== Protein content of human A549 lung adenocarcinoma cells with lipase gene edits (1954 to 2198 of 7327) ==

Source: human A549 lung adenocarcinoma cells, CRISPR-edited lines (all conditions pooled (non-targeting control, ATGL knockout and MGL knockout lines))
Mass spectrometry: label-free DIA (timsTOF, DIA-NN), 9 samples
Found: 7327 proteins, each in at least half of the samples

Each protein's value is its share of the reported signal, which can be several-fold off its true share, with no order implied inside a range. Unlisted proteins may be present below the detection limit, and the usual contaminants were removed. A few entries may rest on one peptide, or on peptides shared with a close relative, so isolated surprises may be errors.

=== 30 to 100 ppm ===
symbol	protein id	protein name
AAAS	Q9NRG9	Aladin
AACS	Q86V21	Acetoacetyl-CoA synthetase
AARSD1	Q9BTE6	Alanyl-tRNA editing protein Aarsd1
ABCD3	P28288	ATP-binding cassette sub-family D member 3
ACAA1	P09110	3-ketoacyl-CoA thiolase, peroxisomal
ACAT2	Q9BWD1	Acetyl-CoA acetyltransferase, cytosolic
ACOX1	Q15067	Peroxisomal acyl-coenzyme A oxidase 1
ADD1	P35611	Alpha-adducin
AFG2A	Q8NB90	ATPase family gene 2 protein homolog A
AGRN	O00468	Agrin
AK6	Q9Y3D8	Adenylate kinase isoenzyme 6
AKAP9	Q99996	A-kinase anchor protein 9
AMN1	Q8IY45	Protein AMN1 homolog
ANKHD1	Q8IWZ3	Ankyrin repeat and KH domain-containing protein 1
AP3B1	O00203	AP-3 complex subunit beta-1
AP3S1	Q92572	AP-3 complex subunit sigma-1
ARFGAP3	Q9NP61	ADP-ribosylation factor GTPase-activating protein 3
ARIH1	Q9Y4X5	E3 ubiquitin-protein ligase ARIH1
ARL6IP4	Q66PJ3	ADP-ribosylation factor-like protein 6-interacting protein 4
ATAD3A	Q9NVI7	ATPase family AAA domain-containing protein 3A
ATL2	Q8NHH9	Atlastin-2
ATL3	Q6DD88	Atlastin-3
ATP13A1	Q9HD20	Endoplasmic reticulum transmembrane helix translocase
ATP5F1E/ATP5F1EP2	P56381	ATP synthase F(1) complex subunit epsilon, mitochondrial
ATP6V1F	Q16864	V-type proton ATPase subunit F
BROX	Q5VW32	BRO1 domain-containing protein BROX
BUD31	P41223	Protein BUD31 homolog
CAP2	P40123	Adenylyl cyclase-associated protein 2
CBFB	Q13951	Core-binding factor subunit beta
CCDC137	Q6PK04	Coiled-coil domain-containing protein 137
CCS	O14618	Copper chaperone for superoxide dismutase
CD109	Q6YHK3	CD109 antigen
CD2AP	Q9Y5K6	CD2-associated protein
CDK11B	P21127	Cyclin-dependent kinase 11B
CDK2	P24941	Cyclin-dependent kinase 2
CDK5RAP3	Q96JB5	CDK5 regulatory subunit-associated protein 3
CES1	P23141	Liver carboxylesterase 1
CFAP298	P57076	Cilia- and flagella-associated protein 298
CHMP2A	O43633	Charged multivesicular body protein 2a
CLPP	Q16740	ATP-dependent Clp protease proteolytic subunit, mitochondrial
CPSF1	Q10570	Cleavage and polyadenylation specificity factor subunit 1
CPSF2	Q9P2I0	Cleavage and polyadenylation specificity factor subunit 2
CPSF3	Q9UKF6	Cleavage and polyadenylation specificity factor subunit 3
CREBBP	Q92793	CREB-binding protein
CRNKL1	Q9BZJ0	Crooked neck-like protein 1
CRTAP	O75718	Cartilage-associated protein
CUTC	Q9NTM9	Copper homeostasis protein cutC homolog
DDX28	Q9NUL7	Probable ATP-dependent RNA helicase DDX28
DDX39A	O00148	ATP-dependent RNA helicase DDX39A
DDX54	Q8TDD1	ATP-dependent RNA helicase DDX54
DFFA	O00273	DNA fragmentation factor subunit alpha
DHX29	Q7Z478	ATP-dependent RNA helicase DHX29
DHX36	Q9H2U1	ATP-dependent DNA/RNA helicase DHX36
DIDO1	Q9BTC0	Death-inducer obliterator 1
DKK1	O94907	Dickkopf-related protein 1
DNAAF5	Q86Y56	Dynein axonemal assembly factor 5
DNAJB11	Q9UBS4	DnaJ homolog subfamily B member 11
DNAJB4	Q9UDY4	DnaJ homolog subfamily B member 4
DPM3	Q9P2X0	Dolichol-phosphate mannosyltransferase subunit 3
DRAP1	Q14919	Dr1-associated corepressor
DUSP23	Q9BVJ7	Dual specificity protein phosphatase 23
EHD4	Q9H223	EH domain-containing protein 4
EIF2AK2	P19525	Interferon-induced, double-stranded RNA-activated protein kinase
ELP1	O95163	Elongator complex protein 1
EPS15L1	Q9UBC2	Epidermal growth factor receptor substrate 15-like 1
FAM50A	Q14320	Protein FAM50A
FDFT1	P37268	Squalene synthase
FHOD1	Q9Y613	FH1/FH2 domain-containing protein 1
FIP1L1	Q6UN15	Pre-mRNA 3'-end-processing factor FIP1
GALNT1	Q10472	Polypeptide N-acetylgalactosaminyltransferase 1
GBF1	Q92538	Golgi-specific brefeldin A-resistance guanine nucleotide exchange factor 1
GGH	Q92820	Gamma-glutamyl hydrolase
GLG1	Q92896	Golgi apparatus protein 1
GMPPB	Q9Y5P6	Mannose-1-phosphate guanylyltransferase catalytic subunit beta
GNAQ	P50148	Guanine nucleotide-binding protein G(q) subunit alpha
GPC1	P35052	Glypican-1
GPKOW	Q92917	G-patch domain and KOW motifs-containing protein
GPX2	P18283	Glutathione peroxidase 2
GSK3B	P49841	Glycogen synthase kinase-3 beta
GTF3C1	Q12789	General transcription factor 3C polypeptide 1
GYG1	P46976	Glycogenin-1
HOOK3	Q86VS8	Protein Hook homolog 3
HSDL2	Q6YN16	Hydroxysteroid dehydrogenase-like protein 2
HSF1	Q00613	Heat shock factor protein 1
IGBP1	P78318	Immunoglobulin-binding protein 1
IGF2R	P11717	Cation-independent mannose-6-phosphate receptor
IK	Q13123	Protein Red
IKBIP	Q70UQ0	Inhibitor of nuclear factor kappa-B kinase-interacting protein
ILK	Q13418	Scaffold protein ILK
ILKAP	Q9H0C8	Integrin-linked kinase-associated serine/threonine phosphatase 2C
IPO11	Q9UI26	Importin-11
IRF2BP2	Q7Z5L9	Interferon regulatory factor 2-binding protein 2
IRF3	Q14653	Interferon regulatory factor 3
IWS1	Q96ST2	Protein IWS1 homolog
KIF13B	Q9NQT8	Kinesin-like protein KIF13B
KLC2	Q9H0B6	Kinesin light chain 2
L2HGDH	Q9H9P8	L-2-hydroxyglutarate dehydrogenase, mitochondrial
LAMTOR1	Q6IAA8	Ragulator complex protein LAMTOR1
LARP4B	Q92615	La-related protein 4B
LIMCH1	Q9UPQ0	LIM and calponin homology domains-containing protein 1
LNPK	Q9C0E8	Endoplasmic reticulum junction formation protein lunapark
LSM2	Q9Y333	U6 snRNA-associated Sm-like protein LSm2
LSM6	P62312	U6 snRNA-associated Sm-like protein LSm6
LUC7L3	O95232	Luc7-like protein 3
LYPLA1	O75608	Acyl-protein thioesterase 1
MANF	P55145	Mesencephalic astrocyte-derived neurotrophic factor
MCMBP	Q9BTE3	Mini-chromosome maintenance complex-binding protein
MESD	Q14696	LRP chaperone MESD
METAP1	P53582	Methionine aminopeptidase 1
METAP2	P50579	Methionine aminopeptidase 2
METTL16	Q86W50	RNA N(6)-adenosine-methyltransferase METTL16
MINPP1	Q9UNW1	Multiple inositol polyphosphate phosphatase 1
MLH1	P40692	DNA mismatch repair protein Mlh1
MOGS	Q13724	Mannosyl-oligosaccharide glucosidase
MRPL11	Q9Y3B7	Large ribosomal subunit protein uL11m
MRPL19	P49406	Large ribosomal subunit protein bL19m
MRPL24	Q96A35	Large ribosomal subunit protein uL24m
MRPL27	Q9P0M9	Large ribosomal subunit protein bL27m
MRPL43	Q8N983	Large ribosomal subunit protein mL43
MRPL45	Q9BRJ2	Large ribosomal subunit protein mL45
MRPL58	Q14197	Large ribosomal subunit protein mL62
MRPS2	Q9Y399	Small ribosomal subunit protein uS2m
MRPS25	P82663	Small ribosomal subunit protein mS25
MRPS28	Q9Y2Q9	Small ribosomal subunit protein bS1m
MTHFS	P49914	5-formyltetrahydrofolate cyclo-ligase
MYDGF	Q969H8	Myeloid-derived growth factor
MYO18A	Q92614	Unconventional myosin-XVIIIa
MYORG	Q6NSJ0	Myogenesis-regulating glycosidase
NAA10	P41227	N-alpha-acetyltransferase 10
NCOR2	Q9Y618	Nuclear receptor corepressor 2
NDUFA3	O95167	NADH dehydrogenase [ubiquinone] 1 alpha subcomplex subunit 3
NEK9	Q8TD19	Serine/threonine-protein kinase Nek9
NFU1	Q9UMS0	NFU1 iron-sulfur cluster scaffold homolog, mitochondrial
NFYB	P25208	Nuclear transcription factor Y subunit beta
NIPSNAP1	Q9BPW8	Protein NipSnap homolog 1
NKRF	O15226	NF-kappa-B-repressing factor
NLRP2	Q9NX02	NACHT, LRR and PYD domains-containing protein 2
NMD3	Q96D46	60S ribosomal export protein NMD3
NNT	Q13423	NAD(P) transhydrogenase, mitochondrial
NPTN	Q9Y639	Neuroplastin
NSDHL	Q15738	Sterol-4-alpha-carboxylate 3-dehydrogenase, decarboxylating
NUBP1	P53384	Cytosolic Fe-S cluster assembly factor NUBP1
NXF1	Q9UBU9	Nuclear RNA export factor 1
OAS3	Q9Y6K5	2'-5'-oligoadenylate synthase 3
OGA	O60502	Protein O-GlcNAcase
PAK4	O96013	Serine/threonine-protein kinase PAK 4
PAPOLA	P51003	Poly(A) polymerase alpha
PAPSS1	O43252	Bifunctional 3'-phosphoadenosine 5'-phosphosulfate synthase 1
PATL1	Q86TB9	Protein PAT1 homolog 1
PHKB	Q93100	Phosphorylase b kinase regulatory subunit beta
PIH1D1	Q9NWS0	PIH1 domain-containing protein 1
PITRM1	Q5JRX3	Presequence protease, mitochondrial
PKP3	Q9Y446	Plakophilin-3
PLPBP	O94903	Pyridoxal phosphate homeostasis protein
PLXNB2	O15031	Plexin-B2
POLD3	Q15054	DNA polymerase delta subunit 3
POLDIP3	Q9BY77	Polymerase delta-interacting protein 3
PPIE	Q9UNP9	Peptidyl-prolyl cis-trans isomerase E
PREP	P48147	Prolyl endopeptidase
PRRC2C	Q9Y520	Protein PRRC2C
PSPH	P78330	Phosphoserine phosphatase
PTGES2	Q9H7Z7	Prostaglandin E synthase 2
PTGR2	Q8N8N7	Prostaglandin reductase 2
PTK2	Q05397	Focal adhesion kinase 1
PVR	P15151	Poliovirus receptor
QDPR	P09417	Dihydropteridine reductase
QSOX1	O00391	Sulfhydryl oxidase 1
RAB22A	Q9UL26	Ras-related protein Rab-22A
RAB3GAP1	Q15042	Rab3 GTPase-activating protein catalytic subunit
RAB5B	P61020	Ras-related protein Rab-5B
RAB8A	P61006	Ras-related protein Rab-8A
RABIF	P47224	Guanine nucleotide exchange factor MSS4
RAI14	Q9P0K7	Ankycorbin
RB1CC1	Q8TDY2	RB1-inducible coiled-coil protein 1
RBM17	Q96I25	Splicing factor 45
RBM22	Q9NW64	Pre-mRNA-splicing factor RBM22
RBM28	Q9NW13	RNA-binding protein 28
RFC3	P40938	Replication factor C subunit 3
RFC5	P40937	Replication factor C subunit 5
RIDA	P52758	2-iminobutanoate/2-iminopropanoate deaminase
RMDN3	Q96TC7	Regulator of microtubule dynamics protein 3
RNF181	Q9P0P0	E3 ubiquitin-protein ligase RNF181
RPAP3	Q9H6T3	RNA polymerase II-associated protein 3
RTF1	Q92541	RNA polymerase-associated protein RTF1 homolog
RTN3	O95197	Reticulon-3
RUSF1	Q96GQ5	RUS family member 1
SAMM50	Q9Y512	Sorting and assembly machinery component 50 homolog
SCCPDH	Q8NBX0	Saccharopine dehydrogenase-like oxidoreductase
SEC23B	Q15437	Protein transport protein Sec23B
SEPTIN10	Q9P0V9	Septin-10
SIN3A	Q96ST3	Paired amphipathic helix protein Sin3a
SIPA1L3	O60292	Signal-induced proliferation-associated 1-like protein 3
SLC25A10	Q9UBX3	Mitochondrial dicarboxylate carrier
SMARCB1	Q12824	SWI/SNF-related matrix-associated actin-dependent regulator of chromatin subfamily B member 1
SMARCC2	Q8TAQ2	SWI/SNF complex subunit SMARCC2
SMU1	Q2TAY7	WD40 repeat-containing protein SMU1
SNAP29	O95721	Synaptosomal-associated protein 29
SNRPD1	P62314	Small nuclear ribonucleoprotein Sm D1
SORBS3	O60504	Vinexin
SPAG7	O75391	Sperm-associated antigen 7
SPATS2L	Q9NUQ6	SPATS2-like protein
SPCS2	Q15005	Signal peptidase complex subunit 2
SSU72	Q9NP77	RNA polymerase II subunit A C-terminal domain phosphatase SSU72
STK24	Q9Y6E0	Serine/threonine-protein kinase 24
STRN	O43815	Striatin
STUB1	Q9UNE7	E3 ubiquitin-protein ligase CHIP
STX8	Q9UNK0	Syntaxin-8
SUMF2	Q8NBJ7	Inactive C-alpha-formylglycine-generating enzyme 2
SUPT5H	O00267	Transcription elongation factor SPT5
SWAP70	Q9UH65	Switch-associated protein 70
SYPL1	Q16563	Synaptophysin-like protein 1
TACC1	O75410	Transforming acidic coiled-coil-containing protein 1
TAF15	Q92804	TATA-binding protein-associated factor 2N
TAPBP	O15533	Tapasin
TBL1XR1	Q9BZK7	F-box-like/WD repeat-containing protein TBL1XR1
THOC2	Q8NI27	THO complex subunit 2
THUMPD3	Q9BV44	tRNA (guanine(6)-N(2))-methyltransferase THUMP3
TIMM22	Q9Y584	Mitochondrial import inner membrane translocase subunit Tim22
TIMM44	O43615	Mitochondrial import inner membrane translocase subunit TIM44
TMEM11	P17152	Transmembrane protein 11, mitochondrial
TMUB1	Q9BVT8	Transmembrane and ubiquitin-like domain-containing protein 1
TMX3	Q96JJ7	Protein disulfide-isomerase TMX3
TNFAIP2	Q03169	Tumor necrosis factor alpha-induced protein 2
TNPO3	Q9Y5L0	Transportin-3
TP53BP1	Q12888	TP53-binding protein 1
TP53BP2	Q13625	Apoptosis-stimulating of p53 protein 2
TRIP13	Q15645	Pachytene checkpoint protein 2 homolog
TRMT5	Q32P41	tRNA (guanine(37)-N(1))-methyltransferase
TRMT6	Q9UJA5	tRNA (adenine(58)-N(1))-methyltransferase non-catalytic subunit TRM6
TTLL12	Q14166	Tubulin--tyrosine ligase-like protein 12
UBA3	Q8TBC4	NEDD8-activating enzyme E1 catalytic subunit
UBE2E1	P51965	Ubiquitin-conjugating enzyme E2 E1
UBE2O	Q9C0C9	(E3-independent) E2 ubiquitin-conjugating enzyme
UBFD1	O14562	Ubiquitin domain-containing protein UBFD1
UFC1	Q9Y3C8	Ubiquitin-fold modifier-conjugating enzyme 1
UMPS	P11172	Uridine 5'-monophosphate synthase
URM1	Q9BTM9	Ubiquitin-related modifier 1
UROD	P06132	Uroporphyrinogen decarboxylase
VAV2	P52735	Guanine nucleotide exchange factor VAV2
VPS13C	Q709C8	Intermembrane lipid transfer protein VPS13C
WDR43	Q15061	WD repeat-containing protein 43
WIPF2	Q8TF74	WAS/WASL-interacting protein family member 2
XPO5	Q9HAV4	Exportin-5
ZFPL1	O95159	Zinc finger protein-like 1
ZNF185	O15231	Zinc finger protein 185